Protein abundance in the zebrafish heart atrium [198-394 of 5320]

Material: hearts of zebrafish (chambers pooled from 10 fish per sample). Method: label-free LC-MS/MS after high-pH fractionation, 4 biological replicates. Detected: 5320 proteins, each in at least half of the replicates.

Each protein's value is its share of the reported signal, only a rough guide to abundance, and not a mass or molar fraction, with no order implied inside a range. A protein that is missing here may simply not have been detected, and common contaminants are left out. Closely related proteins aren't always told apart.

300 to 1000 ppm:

| symbol | protein |
| --- | --- |
| acad9 | acyl-CoA dehydrogenase family, member 9 |
| acadl | acyl-Coenzyme A dehydrogenase, long chain |
| acads | acyl-Coenzyme A dehydrogenase, C-2 to C-3 short chain |
| acss1 | acyl-CoA synthetase short-chain family member 1 |
| actn1 | actinin, alpha 1 |
| adprhl1 | Inactive ADP-ribosyltransferase arh2 |
| adsl | adenylosuccinate lyase |
| afp4 |  |
| agla | amylo-1, 6-glucosidase, 4-alpha-glucanotransferase a |
| ahcy | S-adenosylhomocysteine hydrolase |
| aldh1a2 | aldehyde dehydrogenase 1 family, member A2 |
| aldh7a1 | aldehyde dehydrogenase 7 family, member A1 |
| aldh9a1a | 4-trimethylaminobutyraldehyde dehydrogenase A |
| ampd3b | adenosine monophosphate deaminase 3b |
| ank3a | ankyrin 3a |
| ank3b | ankyrin 3b |
| anp32a | acidic (leucine-rich) nuclear phosphoprotein 32 family, member A |
| anxa11a | annexin A11a |
| anxa11b | annexin A11b |
| anxa13 | annexin A13 |
| anxa1a | annexin A1a |
| anxa3b | annexin A3b |
| anxa4 | annexin A4 |
| anxa6 | annexin A6 |
| apoba | apolipoprotein Ba |
| atp1a3b | ATPase, Na+/K+ transporting, alpha 3b polypeptide |
| atp1b1a | ATPase, Na+/K+ transporting, beta 1a polypeptide |
| atp2a1l | ATPase, Ca++ transporting, cardiac muscle, fast twitch 1 like |
| atp5d | ATP synthase, H+ transporting, mitochondrial F1 complex, delta subunit |
| atp5e | ATP synthase, H+ transporting, mitochondrial F1 complex, epsilon subunit |
| atp5if1b | ATPase inhibitor B, mitochondrial |
| atp5j | ATP synthase, H+ transporting, mitochondrial F0 complex, subunit F6 |
| atp5j2 |  |
| auh | AU RNA binding protein/enoyl-Coenzyme A hydratase |
| bcat2 | branched chain aminotransferase 2, mitochondrial |
| bckdha | branched chain keto acid dehydrogenase E1, alpha polypeptide |
| blvrb | biliverdin reductase B (flavin reductase (NADPH)) |
| c4 | complement component 4 |
| c5 | complement component 5 |
| c9 | complement component 9 |
| cast | calpastatin |
| cavin1b | polymerase I and transcript release factor b |
| cavin2b | serum deprivation response b |
| cct6a | chaperonin containing TCP1, subunit 6A (zeta 1) |
| cdh2 | cadherin 2, neuronal |
| ces2 | carboxylesterase 2 (intestine, liver) |
| cfh | complement factor H |
| cfl1 | cofilin 1 |
| chchd6b | coiled-coil-helix-coiled-coil-helix domain containing 6b |
| cisd1 | CDGSH iron sulfur domain 1 |
| ckmb | creatine kinase, muscle b |
| coq8a | Atypical kinase COQ8A, mitochondrial |
| cox6a2 | cytochrome c oxidase subunit VIa polypeptide 2 |
| cox6b1 | cytochrome c oxidase subunit VIb polypeptide 1 |
| cox6b2 | cytochrome c oxidase subunit VIb polypeptide 2 |
| cox7a1 | cytochrome c oxidase subunit VIIa polypeptide 1 (muscle) |
| cox7a3 | cytochrome c oxidase subunit VIIa polypeptide 3 |
| cpt1ab | carnitine palmitoyltransferase 1A (liver) |
| CRAT | carnitine O-acetyltransferase |
| ctnna1 | catenin (cadherin-associated protein), alpha 1 |
| ctnnb1 | Catenin beta-1 |
| cyb5r1 | cytochrome b5 reductase 1 |
| dbt | dihydrolipoamide branched chain transacylase E2 |
| decr1 | 2,4-dienoyl CoA reductase 1, mitochondrial |
| dync1h1 | dynein, cytoplasmic 1, heavy chain 1 |
| eif5a | Eukaryotic translation initiation factor 5A-1 |
| ENSDARG00000079113 | Uncharacterized protein |
| eppk1 | epiplakin 1 |
| esyt1b | extended synaptotagmin-like protein 1b |
| etfdh | electron-transferring-flavoprotein dehydrogenase |
| f2 | coagulation factor II (thrombin) |
| f8 | coagulation factor VIII, procoagulant component |
| fetub | fetuin B |
| fgb | fibrinogen, B beta polypeptide |
| fgg | fibrinogen, gamma polypeptide |
| fhl1a | four and a half LIM domains 1a |
| fhl2b | four and a half LIM domains 2b |
| flncb | filamin C, gamma b (actin binding protein 280) |
| fn1b | fibronectin 1b |
| gatd3 | Glutamine amidotransferase-like class 1 domain-containing protein 3, mitochondrial |
| gcat | glycine C-acetyltransferase |
| gdi2 | GDP dissociation inhibitor 2 |
| GNB1x | guanine nucleotide binding protein (G protein), beta polypeptide 1b |
| gnb2l1 | Small ribosomal subunit protein RACK1 |
| gpx1a | glutathione peroxidase 1a |
| gstm.3 | glutathione S-transferase M3 (brain) |
| h1f0 | H1 histone family, member 0 |
| hmgb2a | high-mobility group box 2a |
| hnrnpa0b | heterogeneous nuclear ribonucleoprotein A0b |
| HPX | hemopexin |
| hsdl2 | Hydroxysteroid dehydrogenase-like protein 2 |
| hsp90ab1 | Heat shock protein HSP 90-beta |
| hsp90b1 | heat shock protein 90, beta (grp94), member 1 |
| idh3a | isocitrate dehydrogenase 3 (NAD+) alpha |
| idh3b | isocitrate dehydrogenase 3 (NAD+) beta |
| idh3g | isocitrate dehydrogenase 3 (NAD+) gamma |
| khdrbs1a | KH domain containing, RNA binding, signal transduction associated 1a |
| KRT18 |  |
| krt18 | Keratin, type I cytoskeletal 18 |
| ldb3a | LIM-domain binding factor 3a |
| ldb3b | LIM domain binding 3b |
| lgals2a | lectin, galactoside-binding, soluble, 2a |
| lmnb1 | lamin B1 |
| mccc1 | methylcrotonoyl-Coenzyme A carboxylase 1 (alpha) |
| mccc2 | methylcrotonoyl-Coenzyme A carboxylase 2 (beta) |
| me2 | malic enzyme 2, NAD(+)-dependent, mitochondrial |
| me3 | malic enzyme 3, NADP(+)-dependent, mitochondrial |
| mt-co2 | Cytochrome c oxidase subunit 2 |
| mtch2 | mitochondrial carrier homolog 2 |
| mut | methylmalonyl Coenzyme A mutase |
| mvp | major vault protein |
| myh9b | myosin, heavy polypeptide 9b, non-muscle |
| mylpfa/mylpfb | Myosin regulatory light chain 2, skeletal muscle isoform A |
| mylz3 | myosin, light polypeptide 3, skeletal muscle |
| myoz2b | myozenin 2b |
| ndrg4 | N-myc downstream regulated gene 4 |
| ndufa10 | NADH dehydrogenase (ubiquinone) 1 alpha subcomplex, 10 |
| ndufa2 | NADH dehydrogenase (ubiquinone) 1 alpha subcomplex, 2 |
| ndufa4 | Cytochrome c oxidase subunit NDUFA4 |
| ndufa5 | NADH dehydrogenase (ubiquinone) 1 alpha subcomplex, 5 |
| ndufa6 | NADH dehydrogenase (ubiquinone) 1 alpha subcomplex, 6 |
| ndufa7 | NADH dehydrogenase (ubiquinone) 1 alpha subcomplex, 7 |
| ndufa8 | NADH dehydrogenase (ubiquinone) 1 alpha subcomplex, 8 |
| ndufb6 | NADH dehydrogenase (ubiquinone) 1 beta subcomplex, 6 |
| NDUFC2 | NADH dehydrogenase (ubiquinone) 1, subcomplex unknown, 2, 14.5kDa |
| ndufs2 | NADH dehydrogenase (ubiquinone) Fe-S protein 2 |
| ndufs3 | NADH dehydrogenase (ubiquinone) Fe-S protein 3, (NADH-coenzyme Q reductase) |
| ndufs6 | NADH dehydrogenase (ubiquinone) Fe-S protein 6 |
| ndufs8a | NADH dehydrogenase (ubiquinone) Fe-S protein 8a |
| ndufv1 | NADH dehydrogenase (ubiquinone) flavoprotein 1 |
| ndufv2 | NADH dehydrogenase (ubiquinone) flavoprotein 2 |
| ndufv3 | NADH dehydrogenase (ubiquinone) flavoprotein 3 |
| nipsnap2 | glioblastoma amplified sequence |
| npepps | aminopeptidase puromycin sensitive |
| obscnb | obscurin, cytoskeletal calmodulin and titin-interacting RhoGEF |
| p4hb | procollagen-proline, 2-oxoglutarate 4-dioxygenase (proline 4-hydroxylase), beta polypeptide |
| palm2 | paralemmin 2 |
| park7 | parkinson disease (autosomal recessive, early onset) 7 |
| pdia3 | protein disulfide isomerase family A, member 3 |
| pdk4 | pyruvate dehydrogenase kinase, isozyme 4 |
| pdlim5b | PDZ and LIM domain 5b |
| pfkmb | phosphofructokinase, muscle b |
| pfkpb | phosphofructokinase, platelet b |
| phb | prohibitin |
| phb2a | prohibitin 2a |
| pleca | plectin a |
| plecb | plectin b |
| popdc1 | Popeye domain-containing protein 1 |
| popdc2 | Popeye domain-containing 2 |
| ppiaa | peptidylprolyl isomerase Aa (cyclophilin A) |
| prdx5 | peroxiredoxin 5 |
| prdx6 | peroxiredoxin 6 |
| pvalb4 | parvalbumin 4 |
| pygb | phosphorylase, glycogen |
| rplp0 | ribosomal protein, large, P0 |
| rps16 | ribosomal protein S16 |
| rps3 | ribosomal protein S3 |
| rpsa | Small ribosomal subunit protein uS2 |
| ryr2b | ryanodine receptor 2b (cardiac) |
| s100a10b | S100 calcium binding protein A10b |
| sdhb | Succinate dehydrogenase [ubiquinone] iron-sulfur subunit, mitochondrial |
| selenbp1 | selenium binding protein 1 |
| serpina1l | serine (or cysteine) proteinase inhibitor, clade A (alpha-1 antiproteinase, antitrypsin), member 1, like |
| si:ch1073-159d7.7 | Uncharacterized protein |
| si:ch211-270n8.1 | C-reactive protein, pentraxin-related |
| slmapa | sarcolemma associated protein a |
| sorbs2a | sorbin and SH3 domain containing 2a |
| stip1 | stress-induced-phosphoprotein 1 (Hsp70/Hsp90-organizing protein) |
| suclg1 | succinate-CoA ligase, GDP-forming, alpha subunit |
| suclg2 | succinate-CoA ligase, GDP-forming, beta subunit |
| sugp1 | SURP and G patch domain containing 1 |
| syncrip | synaptotagmin binding, cytoplasmic RNA interacting protein |
| syne2b | spectrin repeat containing, nuclear envelope 2b |
| synpo2lb | synaptopodin 2-like b |
| tktb | transketolase b |
| tln1 | talin 1 |
| tuba8l2 | tubulin, alpha 8 like 2 |
| uba1 | ubiquitin-like modifier activating enzyme 1 |
| ugp2a | UDP-glucose pyrophosphorylase 2a |
| uqcrq | ubiquinol-cytochrome c reductase, complex III subunit VII |
| USMG5 | up-regulated during skeletal muscle growth 5 homolog (mouse) |
| vcp | Transitional endoplasmic reticulum ATPase |
| vdac1 | voltage-dependent anion channel 1 |
| vtg5 | vitellogenin 5 |
| vtg7 | vitellogenin 7 |
| vwf | von Willebrand factor |
| ywhabb | tyrosine 3-monooxygenase/tryptophan 5-monooxygenase activation protein, beta polypeptide b |
| ywhaz | tyrosine 3-monooxygenase/tryptophan 5-monooxygenase activation protein, zeta polypeptide |
| zgc:103587 | fatty acid binding protein 11a |
| zgc:113984 | Histone H3.2 |
| zgc:123103 |  |
| zgc:162944 |  |
| zgc:174259 |  |
| zgc:56493 |  |

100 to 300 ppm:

| gene | protein name |
| --- | --- |
| clic4 | chloride intracellular channel 4 |
| gpd1b | glycerol-3-phosphate dehydrogenase 1b |
| ywhabl | tyrosine 3-monooxygenase/tryptophan 5-monooxygenase activation protein, beta polypeptide like |